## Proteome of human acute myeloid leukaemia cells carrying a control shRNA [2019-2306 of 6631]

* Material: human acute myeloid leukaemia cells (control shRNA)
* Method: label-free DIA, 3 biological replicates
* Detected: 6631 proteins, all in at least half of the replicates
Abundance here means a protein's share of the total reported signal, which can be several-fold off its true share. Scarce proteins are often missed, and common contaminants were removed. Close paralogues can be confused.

2019. FN3KRP (Ketosamine-3-kinase) — 52 ppm
2020. USO1 (General vesicular transport factor p115) — 52 ppm
2021. MPP2/PALS2 (MAGUK p55 subfamily member 2) — 52 ppm
2022. NUBP1 (Cytosolic Fe-S cluster assembly factor NUBP1) — 52 ppm
2023. SMNDC1 (Survival of motor neuron-related-splicing factor 30) — 52 ppm
2024. STK11IP (Serine/threonine-protein kinase 11-interacting protein) — 52 ppm
2025. ARRB2 (Beta-arrestin-2) — 52 ppm
2026. PRPSAP2 (Phosphoribosyl pyrophosphate synthase-associated protein 2) — 52 ppm
2027. TLE1/TLE3/TLE4 (Transducin-like enhancer protein 1) — 52 ppm
2028. GPD1L (Glycerol-3-phosphate dehydrogenase 1-like protein) — 52 ppm
2029. RAP1A (Ras-related protein Rap-1A) — 52 ppm
2030. CHST10 (Carbohydrate sulfotransferase 10) — 52 ppm
2031. DGUOK (Deoxyguanosine kinase, mitochondrial) — 52 ppm
2032. QTRT2 (Queuine tRNA-ribosyltransferase accessory subunit 2) — 52 ppm
2033. MRE11 (Double-strand break repair protein MRE11) — 51 ppm
2034. MPHOSPH6 (M-phase phosphoprotein 6) — 51 ppm
2035. MRPL45 (Large ribosomal subunit protein mL45) — 51 ppm
2036. DHX16 (Pre-mRNA-splicing factor ATP-dependent RNA helicase DHX16) — 51 ppm
2037. SAFB2 (Scaffold attachment factor B2) — 51 ppm
2038. TMEM43 (Transmembrane protein 43) — 51 ppm
2039. MRPS30 (Large ribosomal subunit protein mL65) — 51 ppm
2040. CLIC4 (Chloride intracellular channel protein 4) — 51 ppm
2041. TRMT6 (tRNA (adenine(58)-N(1))-methyltransferase non-catalytic subunit TRM6) — 51 ppm
2042. COASY (Bifunctional coenzyme A synthase) — 51 ppm
2043. SPR (Sepiapterin reductase) — 51 ppm
2044. ATAD3B/ATAD3A (ATPase family AAA domain-containing protein 3B) — 51 ppm
2045. DHX36 (ATP-dependent DNA/RNA helicase DHX36) — 51 ppm
2046. RCCD1 (RCC1 domain-containing protein 1) — 51 ppm
2047. BCAS2 (Pre-mRNA-splicing factor SPF27) — 51 ppm
2048. LAMTOR4 (Ragulator complex protein LAMTOR4) — 51 ppm
2049. CLASP2 (CLIP-associating protein 2) — 50 ppm
2050. CDK2 (Cyclin-dependent kinase 2) — 50 ppm
2051. GIGYF2 (GRB10-interacting GYF protein 2) — 50 ppm
2052. OTUD6B (Deubiquitinase OTUD6B) — 50 ppm
2053. EIF2B5 (Translation initiation factor eIF2B subunit epsilon) — 50 ppm
2054. COPS5 (COP9 signalosome complex subunit 5) — 50 ppm
2055. RRP1B (Ribosomal RNA processing protein 1 homolog B) — 50 ppm
2056. STAG2 (Cohesin subunit SA-2) — 50 ppm
2057. BMS1 (Ribosome biogenesis protein BMS1 homolog) — 50 ppm
2058. COPS7B (COP9 signalosome complex subunit 7b) — 50 ppm
2059. TRPV2 (Transient receptor potential cation channel subfamily V member 2) — 50 ppm
2060. OPLAH (5-oxoprolinase) — 50 ppm
2061. CRAT (Carnitine O-acetyltransferase) — 50 ppm
2062. GLB1 (Beta-galactosidase) — 50 ppm
2063. USP4 (Ubiquitin carboxyl-terminal hydrolase 4) — 50 ppm
2064. MCAT (Malonyl-CoA-acyl carrier protein transacylase, mitochondrial) — 50 ppm
2065. MRPS31 (Small ribosomal subunit protein mS31) — 50 ppm
2066. POLR2L (DNA-directed RNA polymerases I, II, and III subunit RPABC5) — 50 ppm
2067. CRK (Adapter molecule crk) — 50 ppm
2068. AP3M1 (AP-3 complex subunit mu-1) — 50 ppm
2069. WDR3 (WD repeat-containing protein 3) — 50 ppm
2070. PTTG1IP (Pituitary tumor-transforming gene 1 protein-interacting protein) — 50 ppm
2071. SEC16A (Protein transport protein Sec16A) — 49 ppm
2072. WDR33 (pre-mRNA 3' end processing protein WDR33) — 49 ppm
2073. TLR2 (Toll-like receptor 2) — 49 ppm
2074. KPNA3 (Importin subunit alpha-4) — 49 ppm
2075. CAB39L (Calcium-binding protein 39-like) — 49 ppm
2076. WDR43 (WD repeat-containing protein 43) — 49 ppm
2077. COX20 (Cytochrome c oxidase assembly protein COX20, mitochondrial) — 49 ppm
2078. SLC25A12 (Electrogenic aspartate/glutamate antiporter SLC25A12, mitochondrial) — 49 ppm
2079. BABAM2 (BRISC and BRCA1-A complex member 2) — 49 ppm
2080. ARHGAP4 (Rho GTPase-activating protein 4) — 49 ppm
2081. MRPL1 (Large ribosomal subunit protein uL1m) — 49 ppm
2082. CSNK1A1 (Casein kinase I isoform alpha) — 49 ppm
2083. TPM4 (Tropomyosin alpha-4 chain) — 49 ppm
2084. RAP1GDS1 (Rap1 GTPase-GDP dissociation stimulator 1) — 49 ppm
2085. PLPPR3 (Phospholipid phosphatase-related protein type 3) — 49 ppm
2086. NDUFS1 (NADH-ubiquinone oxidoreductase 75 kDa subunit, mitochondrial) — 49 ppm
2087. RBM28 (RNA-binding protein 28) — 49 ppm
2088. HSPA14 (Heat shock 70 kDa protein 14) — 49 ppm
2089. SLC25A13 (Electrogenic aspartate/glutamate antiporter SLC25A13, mitochondrial) — 49 ppm
2090. ANXA1 (Annexin A1) — 49 ppm
2091. TGFBR1 (TGF-beta receptor type-1) — 49 ppm
2092. ANKHD1 (Ankyrin repeat and KH domain-containing protein 1) — 49 ppm
2093. NRDC (Nardilysin) — 49 ppm
2094. RIC8A (Chaperone Ric-8A) — 49 ppm
2095. MYO1G (Unconventional myosin-Ig) — 49 ppm
2096. SELENOH (Selenoprotein H) — 49 ppm
2097. LARS2 (Leucine--tRNA ligase, mitochondrial) — 49 ppm
2098. USF2 (Upstream stimulatory factor 2) — 49 ppm
2099. COPS3 (COP9 signalosome complex subunit 3) — 49 ppm
2100. CHCHD3 (MICOS complex subunit MIC19) — 49 ppm
2101. FNBP1 (Formin-binding protein 1) — 49 ppm
2102. BCAT1 (Branched-chain-amino-acid aminotransferase, cytosolic) — 49 ppm
2103. NCF4 (Neutrophil cytosol factor 4) — 49 ppm
2104. GSTK1 (Glutathione S-transferase kappa 1) — 49 ppm
2105. METTL14 (N(6)-adenosine-methyltransferase non-catalytic subunit METTL14) — 49 ppm
2106. HTRA2 (Serine protease HTRA2, mitochondrial) — 49 ppm
2107. MRPS18A (Large ribosomal subunit protein mL66) — 48 ppm
2108. KIF2A (Kinesin-like protein KIF2A) — 48 ppm
2109. POLD1 (DNA polymerase delta catalytic subunit) — 48 ppm
2110. CCDC43 (Coiled-coil domain-containing protein 43) — 48 ppm
2111. TOR1A (Torsin-1A) — 48 ppm
2112. UQCC1 (Ubiquinol-cytochrome c reductase complex assembly factor 1) — 48 ppm
2113. NCAM1 (Neural cell adhesion molecule 1) — 48 ppm
2114. PPIL4 (Peptidyl-prolyl cis-trans isomerase-like 4) — 48 ppm
2115. NFS1 (Cysteine desulfurase) — 48 ppm
2116. SLC25A22 (Mitochondrial glutamate carrier 1) — 48 ppm
2117. AP1G1 (AP-1 complex subunit gamma-1) — 48 ppm
2118. GALNT2 (Polypeptide N-acetylgalactosaminyltransferase 2) — 48 ppm
2119. MT-ATP6 (ATP synthase F(0) complex subunit a) — 48 ppm
2120. UFD1 (Ubiquitin recognition factor in ER-associated degradation protein 1) — 48 ppm
2121. DNM2 (Dynamin-2) — 48 ppm
2122. SPOUT1 (28S rRNA (uridine-N(3))-methyltransferase) — 48 ppm
2123. GANC (Neutral alpha-glucosidase C) — 48 ppm
2124. ARFGAP1 (ADP-ribosylation factor GTPase-activating protein 1) — 48 ppm
2125. SRPK1 (SRSF protein kinase 1) — 48 ppm
2126. IGF2BP3 (Insulin-like growth factor 2 mRNA-binding protein 3) — 48 ppm
2127. ARMC1 (Armadillo repeat-containing protein 1) — 48 ppm
2128. RAB34 (Ras-related protein Rab-34) — 48 ppm
2129. QTRT1 (Queuine tRNA-ribosyltransferase catalytic subunit 1) — 48 ppm
2130. SEC61A1 (Protein transport protein Sec61 subunit alpha isoform 1) — 47 ppm
2131. SRPRA (Signal recognition particle receptor subunit alpha) — 47 ppm
2132. EMC8 (ER membrane protein complex subunit 8) — 47 ppm
2133. MTCH2 (Mitochondrial carrier homolog 2) — 47 ppm
2134. ESF1 (ESF1 homolog) — 47 ppm
2135. SMC2 (Structural maintenance of chromosomes protein 2) — 47 ppm
2136. RPP30 (Ribonuclease P protein subunit p30) — 47 ppm
2137. PYCR3 (Pyrroline-5-carboxylate reductase 3) — 47 ppm
2138. AARS2 (Alanine--tRNA ligase, mitochondrial) — 47 ppm
2139. ADPRS (ADP-ribosylhydrolase ARH3) — 47 ppm
2140. HIRIP3 (HIRA-interacting protein 3) — 47 ppm
2141. FAM162A (Protein FAM162A) — 47 ppm
2142. FKBP8 (Peptidyl-prolyl cis-trans isomerase FKBP8) — 47 ppm
2143. SEPTIN7 (Septin-7) — 47 ppm
2144. PDE12 (2',5'-phosphodiesterase 12) — 47 ppm
2145. REPS1 (RalBP1-associated Eps domain-containing protein 1) — 47 ppm
2146. GAB1 (GRB2-associated-binding protein 1) — 47 ppm
2147. BAG6 (Large proline-rich protein BAG6) — 47 ppm
2148. CEP170 (Centrosomal protein of 170 kDa) — 47 ppm
2149. OVCA2 (Esterase OVCA2) — 47 ppm
2150. TIA1 (Cytotoxic granule associated RNA binding protein TIA1) — 47 ppm
2151. UBE2A (Ubiquitin-conjugating enzyme E2 A) — 47 ppm
2152. ATP2B4 (Plasma membrane calcium-transporting ATPase 4) — 47 ppm
2153. SKIC8 (Superkiller complex protein 8) — 47 ppm
2154. DUS3L (tRNA-dihydrouridine(47) synthase [NAD(P)(+)]-like) — 47 ppm
2155. POLR2E (DNA-directed RNA polymerases I, II, and III subunit RPABC1) — 47 ppm
2156. DBT (Lipoamide acyltransferase component of branched-chain alpha-keto acid dehydrogenase complex, mitochondrial) — 47 ppm
2157. WDR70 (WD repeat-containing protein 70) — 47 ppm
2158. DOK3 (Docking protein 3) — 47 ppm
2159. UBE2O ((E3-independent) E2 ubiquitin-conjugating enzyme) — 47 ppm
2160. MRPL16 (Large ribosomal subunit protein uL16m) — 47 ppm
2161. CASP7 (Caspase-7) — 47 ppm
2162. GADD45GIP1 (Large ribosomal subunit protein mL64) — 47 ppm
2163. XPO5 (Exportin-5) — 47 ppm
2164. SCAMP3 (Secretory carrier-associated membrane protein 3) — 47 ppm
2165. LEO1 (RNA polymerase-associated protein LEO1) — 47 ppm
2166. OARD1 (ADP-ribose glycohydrolase OARD1) — 47 ppm
2167. HDAC2 (Histone deacetylase 2) — 47 ppm
2168. DDX47 (Probable ATP-dependent RNA helicase DDX47) — 47 ppm
2169. CYB5R4 (Cytochrome b5 reductase 4) — 47 ppm
2170. INTS3 (Integrator complex subunit 3) — 47 ppm
2171. CNOT9 (CCR4-NOT transcription complex subunit 9) — 46 ppm
2172. FMC1 (Protein FMC1 homolog) — 46 ppm
2173. PMVK (Phosphomevalonate kinase) — 46 ppm
2174. MAP2K2 (Dual specificity mitogen-activated protein kinase kinase 2) — 46 ppm
2175. MRPL10 (Large ribosomal subunit protein uL10m) — 46 ppm
2176. ERLIN2 (Erlin-2) — 46 ppm
2177. MRPS26 (Small ribosomal subunit protein mS26) — 46 ppm
2178. ABCF2 (ATP-binding cassette sub-family F member 2) — 46 ppm
2179. FMNL1 (Formin-like protein 1) — 46 ppm
2180. DPM3 (Dolichol-phosphate mannosyltransferase subunit 3) — 46 ppm
2181. UTP18 (U3 small nucleolar RNA-associated protein 18 homolog) — 46 ppm
2182. PDCD11 (Protein RRP5 homolog) — 46 ppm
2183. CALU (Calumenin) — 46 ppm
2184. SLC1A4 (Neutral amino acid transporter A) — 46 ppm
2185. SUPT4H1 (Transcription elongation factor SPT4) — 46 ppm
2186. ARMC6 (Armadillo repeat-containing protein 6) — 46 ppm
2187. RALA (Ras-related protein Ral-A) — 46 ppm
2188. PLAA (Phospholipase A-2-activating protein) — 46 ppm
2189. FCGR2A/FCGR2C (Low affinity immunoglobulin gamma Fc region receptor II-a) — 46 ppm
2190. CSTF2T (Cleavage stimulation factor subunit 2 tau variant) — 46 ppm
2191. MRPL28 (Large ribosomal subunit protein bL28m) — 46 ppm
2192. GSN (Gelsolin) — 46 ppm
2193. SWAP70 (Switch-associated protein 70) — 46 ppm
2194. SERPINB9 (Serpin B9) — 46 ppm
2195. MPHOSPH10 (U3 small nucleolar ribonucleoprotein protein MPP10) — 46 ppm
2196. ERAP1 (Endoplasmic reticulum aminopeptidase 1) — 46 ppm
2197. CD46 (Membrane cofactor protein) — 45 ppm
2198. PAPOLA (Poly(A) polymerase alpha) — 45 ppm
2199. DEK (Protein DEK) — 45 ppm
2200. SHCBP1 (SHC SH2 domain-binding protein 1) — 45 ppm
2201. PDIA5 (Protein disulfide-isomerase A5) — 45 ppm
2202. ARIH1 (E3 ubiquitin-protein ligase ARIH1) — 45 ppm
2203. NAXD (ATP-dependent (S)-NAD(P)H-hydrate dehydratase) — 45 ppm
2204. UPF2 (Regulator of nonsense transcripts 2) — 45 ppm
2205. SCAF4 (SR-related and CTD-associated factor 4) — 45 ppm
2206. PEF1 (Peflin) — 45 ppm
2207. SKIC3 (Superkiller complex protein 3) — 45 ppm
2208. UHRF2 (E3 ubiquitin-protein ligase UHRF2) — 45 ppm
2209. HSD17B11 (Estradiol 17-beta-dehydrogenase 11) — 45 ppm
2210. VPS26B (Vacuolar protein sorting-associated protein 26B) — 45 ppm
2211. MRPS2 (Small ribosomal subunit protein uS2m) — 45 ppm
2212. TRIOBP (TRIO and F-actin-binding protein) — 45 ppm
2213. NXN (Nucleoredoxin) — 45 ppm
2214. MRPL32 (Large ribosomal subunit protein bL32m) — 45 ppm
2215. CLEC11A (C-type lectin domain family 11 member A) — 45 ppm
2216. UAP1L1 (UDP-N-acetylhexosamine pyrophosphorylase-like protein 1) — 45 ppm
2217. SDR39U1 (Epimerase family protein SDR39U1) — 45 ppm
2218. UBFD1 (Ubiquitin domain-containing protein UBFD1) — 45 ppm
2219. PRKRA (Interferon-inducible double-stranded RNA-dependent protein kinase activator A) — 45 ppm
2220. MAN2B1 (Lysosomal alpha-mannosidase) — 45 ppm
2221. SLC25A10 (Mitochondrial dicarboxylate carrier) — 45 ppm
2222. TTC38 (Tetratricopeptide repeat protein 38) — 45 ppm
2223. FTSJ3 (pre-rRNA 2'-O-ribose RNA methyltransferase FTSJ3) — 45 ppm
2224. LSG1 (Large subunit GTPase 1 homolog) — 45 ppm
2225. PUM3 (Pumilio homolog 3) — 45 ppm
2226. ELMO2 (Engulfment and cell motility protein 2) — 45 ppm
2227. TRMT2A (tRNA (uracil-5-)-methyltransferase homolog A) — 45 ppm
2228. LYPLAL1 (Lysophospholipase-like protein 1) — 45 ppm
2229. SUGP1 (SURP and G-patch domain-containing protein 1) — 44 ppm
2230. CBR4 (3-oxoacyl-[acyl-carrier-protein] reductase) — 44 ppm
2231. SSR4 (Translocon-associated protein subunit delta) — 44 ppm
2232. CAND2/CAND1 (Cullin-associated NEDD8-dissociated protein 2) — 44 ppm
2233. OAS2 (2'-5'-oligoadenylate synthase 2) — 44 ppm
2234. LAMTOR3 (Ragulator complex protein LAMTOR3) — 44 ppm
2235. FTO (Alpha-ketoglutarate-dependent dioxygenase FTO) — 44 ppm
2236. SHPK (Sedoheptulokinase) — 44 ppm
2237. VPS45 (Vacuolar protein sorting-associated protein 45) — 44 ppm
2238. USP9X (Ubiquitin carboxyl-terminal hydrolase 9X) — 44 ppm
2239. PREP (Prolyl endopeptidase) — 44 ppm
2240. MRPL50 (Large ribosomal subunit protein mL50) — 44 ppm
2241. DNAAF5 (Dynein axonemal assembly factor 5) — 44 ppm
2242. MTRES1 (Mitochondrial transcription rescue factor 1) — 44 ppm
2243. SLK (STE20-like serine/threonine-protein kinase) — 44 ppm
2244. NOL7 (U3 small nucleolar RNA-associated protein NOL7) — 44 ppm
2245. ARPC1A (Actin-related protein 2/3 complex subunit 1A) — 44 ppm
2246. UBR7 (Putative E3 ubiquitin-protein ligase UBR7) — 44 ppm
2247. WTAP (Pre-mRNA-splicing regulator WTAP) — 44 ppm
2248. DOK2 (Docking protein 2) — 44 ppm
2249. MYG1 (MYG1 exonuclease) — 44 ppm
2250. NKRF (NF-kappa-B-repressing factor) — 44 ppm
2251. WBP2 (WW domain-binding protein 2) — 44 ppm
2252. ERI1 (3'-5' exoribonuclease 1) — 44 ppm
2253. DCTN5 (Dynactin subunit 5) — 44 ppm
2254. PWP2 (Periodic tryptophan protein 2 homolog) — 44 ppm
2255. ADGRE5 (Adhesion G protein-coupled receptor E5) — 44 ppm
2256. RABEP1 (Rab GTPase-binding effector protein 1) — 44 ppm
2257. CCDC12 (Coiled-coil domain-containing protein 12) — 44 ppm
2258. KDM3A (Lysine-specific demethylase 3A) — 44 ppm
2259. RPF2 (Ribosome production factor 2 homolog) — 44 ppm
2260. TRNT1 (CCA tRNA nucleotidyltransferase 1, mitochondrial) — 44 ppm
2261. NUDT16L1 (Tudor-interacting repair regulator protein) — 44 ppm
2262. PEA15 (Astrocytic phosphoprotein PEA-15) — 43 ppm
2263. PCIF1 (mRNA (2'-O-methyladenosine-N(6)-)-methyltransferase) — 43 ppm
2264. MRPL24 (Large ribosomal subunit protein uL24m) — 43 ppm
2265. TPRKB (EKC/KEOPS complex subunit TPRKB) — 43 ppm
2266. UTP4 (U3 small nucleolar RNA-associated protein 4 homolog) — 43 ppm
2267. UPF3B (Regulator of nonsense transcripts 3B) — 43 ppm
2268. ASPSCR1 (Tether containing UBX domain for GLUT4) — 43 ppm
2269. PPME1 (Protein phosphatase methylesterase 1) — 43 ppm
2270. ERI3 (ERI1 exoribonuclease 3) — 43 ppm
2271. COPG2 (Coatomer subunit gamma-2) — 43 ppm
2272. NSUN4 (5-cytosine rRNA methyltransferase NSUN4) — 43 ppm
2273. NOC4L (Nucleolar complex protein 4 homolog) — 43 ppm
2274. DUSP12 (Dual specificity protein phosphatase 12) — 43 ppm
2275. NQO1 (NAD(P)H dehydrogenase [quinone] 1) — 43 ppm
2276. SPATA20 (Spermatogenesis-associated protein 20) — 43 ppm
2277. SLC16A1 (Monocarboxylate transporter 1) — 43 ppm
2278. ZC3H14 (Zinc finger CCCH domain-containing protein 14) — 43 ppm
2279. MYCBP2 (E3 ubiquitin-protein ligase MYCBP2) — 43 ppm
2280. PSMG2 (Proteasome assembly chaperone 2) — 43 ppm
2281. CELF2 (CUGBP Elav-like family member 2) — 43 ppm
2282. PTPRJ (Receptor-type tyrosine-protein phosphatase eta) — 43 ppm
2283. LIPA (Lysosomal acid lipase/cholesteryl ester hydrolase) — 43 ppm
2284. WDCP (WD repeat and coiled-coil-containing protein) — 43 ppm
2285. GOLGA1 (Golgin subfamily A member 1) — 43 ppm
2286. VAMP7 (Vesicle-associated membrane protein 7) — 43 ppm
2287. EPS15 (Epidermal growth factor receptor substrate 15) — 43 ppm
2288. PNPO (Pyridoxine-5'-phosphate oxidase) — 43 ppm
2289. SYMPK (Symplekin) — 42 ppm
2290. COPS8 (COP9 signalosome complex subunit 8) — 42 ppm
2291. TEX264 (Testis-expressed protein 264) — 42 ppm
2292. FBXO22 (F-box only protein 22) — 42 ppm
2293. SKP1 (S-phase kinase-associated protein 1) — 42 ppm
2294. AP3D1 (AP-3 complex subunit delta-1) — 42 ppm
2295. OGT (UDP-N-acetylglucosamine--peptide N-acetylglucosaminyltransferase 110 kDa subunit) — 42 ppm
2296. PASK (PAS domain-containing serine/threonine-protein kinase) — 42 ppm
2297. CUL2 (Cullin-2) — 42 ppm
2298. RP2 (Protein XRP2) — 42 ppm
2299. GGPS1 (Geranylgeranyl pyrophosphate synthase) — 42 ppm
2300. STX4 (Syntaxin-4) — 42 ppm
2301. CHI3L1 (Chitinase-3-like protein 1) — 42 ppm
2302. POLD3 (DNA polymerase delta subunit 3) — 42 ppm
2303. DCAF8 (DDB1- and CUL4-associated factor 8) — 42 ppm
2304. GNPNAT1 (Glucosamine 6-phosphate N-acetyltransferase) — 42 ppm
2305. CUL3 (Cullin-3) — 42 ppm
2306. TMED4 (Transmembrane emp24 domain-containing protein 4) — 42 ppm